# NUDT5 – Nudix hydrolase domain-containing protein, Gallus gallus

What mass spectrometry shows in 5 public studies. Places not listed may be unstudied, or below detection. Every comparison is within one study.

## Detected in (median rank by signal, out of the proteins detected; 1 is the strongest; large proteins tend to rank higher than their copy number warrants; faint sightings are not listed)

- liver	#84 of 3300 (2 studies, 21 to 150)
- skeletal muscle	#270 of 1000 (1 study)
- bursa of Fabricius (Gallus gallus with Reticuloendotheliosis virus)	#2800 of 5600 (1 study)
- DT40 cells	#4200 of 6100 (1 study)

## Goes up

- day 15 vs day 1 of chondrogenic culture, in chondrogenic micromass cultures from chicken embryonic limb bud chondroprogenitor cells: 1.9x (n=3)
- day 6 vs day 1 of chondrogenic culture, in chondrogenic micromass cultures from chicken embryonic limb bud chondroprogenitor cells: 1.9x (n=3)